## CELE_T21B6.3 – Apple domain-containing protein, Caenorhabditis elegans

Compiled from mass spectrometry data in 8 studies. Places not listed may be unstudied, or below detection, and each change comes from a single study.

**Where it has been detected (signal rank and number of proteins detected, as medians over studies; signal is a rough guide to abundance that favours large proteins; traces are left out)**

• L4 larva  rank 1100 of 1700 (1 study)
• adult worm  rank 1200 of 1900 (1 study)
• whole animal  rank 2300 of 4700 (2 studies, 2300 to 2400)
• whole organism  rank 2400 of 4400 (2 studies, 1500 to 3400)

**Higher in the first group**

• adult day 12 vs adult day 2, both control RNAi, in whole adult Caenorhabditis elegans worms fed E. coli HT115: 1.6-fold (n=5)

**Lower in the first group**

• UV-B (60 mJ/cm2, 6 h) vs mock treatment, in whole L1 larvae of Caenorhabditis elegans (wild type N2): 1.6-fold (n=5)